**Equus caballus Sorting nexin 12 (SNX12)**

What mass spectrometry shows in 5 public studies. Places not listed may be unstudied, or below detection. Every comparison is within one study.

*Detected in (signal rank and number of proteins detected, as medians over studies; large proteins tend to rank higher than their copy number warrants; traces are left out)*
endometrium | no. 560 of 2000 (1 study)
superficial digital flexor tendon | no. 1600 of 4600 (1 study)
common digital extensor tendon | no. 1600 of 3800 (1 study)
deep digital flexor tendon | no. 1600 of 3900 (1 study)
myofibroblasts | no. 1500 of 3200 (1 study)
left atrium | no. 1500 of 2500 (1 study)
articular cartilage | no. 1700 of 3000 (1 study)